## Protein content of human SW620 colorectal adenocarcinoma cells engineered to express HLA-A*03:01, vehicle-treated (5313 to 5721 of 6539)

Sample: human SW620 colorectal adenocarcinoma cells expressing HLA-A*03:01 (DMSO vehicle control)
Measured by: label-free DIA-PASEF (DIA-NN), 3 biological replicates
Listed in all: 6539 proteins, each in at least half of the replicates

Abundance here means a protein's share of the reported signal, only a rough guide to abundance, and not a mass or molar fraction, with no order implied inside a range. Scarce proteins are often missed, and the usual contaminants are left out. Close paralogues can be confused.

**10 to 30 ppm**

ABCB1
ABHD13
ABHD6
ACAD11
ACTR3B
ACYP2
AFTPH
AKAP9
AKR1C2
AKT1S1
AKTIP
ALDH1A3
ALKBH2
ANAPC16
ANKLE2
ANO10
AP5B1
APLP2
APOL2
ARHGAP26
ARHGAP32
ARID3B
ARL14EP
ASAP2
ASDURF
ATF2
AURKA
BABAM2
BCAP29
BIN3
BIRC2
BLOC1S3
BLTP3A
BMPR1A
BNIP2
BRIP1
C3orf38
C5orf24
CACUL1
CAMSAP1
CAMSAP2
CASP4
CBR4
CC2D1B
CCDC85C
CCM2
CD320
CD99
CDK16
CDYL
CES2
CFAP36
CFAP97
CFL2
CHAC2
CHST13
CHTF18
CHTF8
CIZ1
CLCC1
CLCN3
CLK1
CNNM4
CNOT4
CNOT6L
CNOT8
COL6A1
CRACR2A
CRADD
CREBBP
CRTC1
CSNK1G1
CTDSPL
CYP27A1
DCP1B
DHDDS
DNAJB4
DNAJC6
DNMBP
DOCK1
DOK1
DOLPP1
DUSP4
DVL1/DVL1P1
DVL3
E2F3
EDEM3
EFCAB14
ELL
ENGASE
ENKD1
ENOSF1
EOGT
ERICH1
EXOG
FAAP100
FAM117B
FAM234B
FAM8A1
FBXL12
FBXL8
FBXO3
FBXO30
FBXO45
FBXW11
FHIP2A
FKBP15
FRMD8
GAS6
GDF15
GEN1
GIT2
GLB1L2
GLT8D1
GMEB1
GMEB2
GNPTAB
GOLGA5
GPATCH1
GPR180
GPRASP2
GPRIN1
GRAMD1A
GSDME
GSE1
H2BC11
HDAC7
HMGXB4
HOMER2
HOMER3
HSD11B2
IFNGR1
IFRD2
IMPACT
INO80
INO80E
INPP5A
INPP5B
IP6K1
IRAK4
ISYNA1
ITFG2
ITPRIP
ITSN1
JAG1
JAK1
KBTBD2
KCTD10
KDM5A
KHDC4
KIAA0319L
KIF18A
KIFAP3
KMT2D
KXD1
L3MBTL3
LAMTOR5
LARGE2
LETMD1
LGALS7
LIN54
LIN9
LLGL1
LMF2
LPCAT2
MAD2L2
MAFF
MAFK
MAN1A2
MANBA
MBOAT2
MBTD1
MCF2L
MCUR1
MED30
MELK
METAP1D
METTL15
MFGE8
MIS18A
MMS22L
MND1
MRPL32
MTCL1
MTERF4
MTMR14
MTRF1L
MUC13
MYO19
NAT1
NAV2
NCOA3
NDUFV3
NEPRO
NFKB2
NFKBIB
NKD2
NKTR
NME6
NRDE2
OIP5
OSBPL1A
OSGEPL1
OTUD7B
OXNAD1
PACS1
PAFAH2
PANK2
PANX1
PARP12
PARP2
PDE4D
PDP2
PEAK1
PGAP4
PGS1
PHAF1
PHKG2
PIGM
PIK3CB
PLEKHG3
PLSCR1
POFUT2
PPP1R13L
PPP1R9B
PPP6R2
PPT2
PRAG1
PRKAA2
PRKACB
PRKCZ
PRPF18
PRXL2B
PSTPIP2
PTGR3
PTPN14
PYROXD1
Uncharacterized protein FLJ45252 (Q6ZSR9)
RAB28
RAB29
RAB2B
RAB33B
RAB3IP
RAB4B
RAC2
RAD54L2
RAMAC
RAPGEF6
RAPH1
RBIS
RBMXL1
RC3H1
RCOR3
REEP6
RETREG2
RFK
RFWD3
RFX1
RGS14
RICTOR
RIPK2
RNASEH1
RNF13
RNF149
RNF181
RNF187
RPP40
RPS6KA5
RPUSD4
RRM2B
SAPCD2
SAT2
SCNM1
SEC14L1
SELENOO
SELENOT
SEPTIN10
SERINC3
SERPINB8
SERPINE2
SHROOM2
SIRT3
SLC12A6
SLC19A1
SLC30A6
SLC35A4
SLC35B1
SLC35E1
SLC38A7
SLC39A11
SLC7A6
SMG5
SMG8
SNAP25
SNX11
SNX18
SOX4
SP2
SPATA13
SPATA33
SPDL1
SPIN3
SPIN4
SPRYD3
ST14
STOM
SUV39H1
SYNRG
TACC3
TAF1
TAF3
TAF9
TANC1
TAP1
TBC1D4
TBL1X
TCEA2
TDRD3
TERF1
THADA
THBS1
TMED8
TMEM115
TMEM177
TMEM179B
TMEM231
TMEM248
TP53BP2
TRIM4
TRIM44
TSTD1
TTC21B
TYW1
TYW3
UBAP1
UBE2C
UBE2F
UBE2J2
UBE3B
UBR2
URGCP
USP34
USP4
VAMP4
VRK3
WDR35
WDR45
WDR81
WIPF1
ZBTB21
ZC3H7A
ZDHHC9
ZFP36L2
ZMYND11
ZNF428
ZNF644
ZNF668
ZNF740
ZNF768
ZNHIT3

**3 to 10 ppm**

AHCYL2
APH1A
APOBEC3F
ATG2A
B3GNT3
BAK1
CALCOCO2
CCDC88C
CD276
COBL
COX17
CTDP1
DENND10P1/DENND10
DENND11
DOCK11
DTL
FAM83D
FRMD5
GLS2
GPAT4
KCTD3
KIZ
LARP6
MAP4K4
NCS1
PDRG1
PIGO
PIP5K1A
PLXNB1
PLXND1
POGK
POLG2
RAB12
RCN3
REL
RFX3
RGS19
RIOK3
SLC20A1
SLC52A2
SNX7
TBC1D10B
TDRKH
TRAPPC9
TRMT2B
TUBE1
TULP3
YPEL5
ZNF589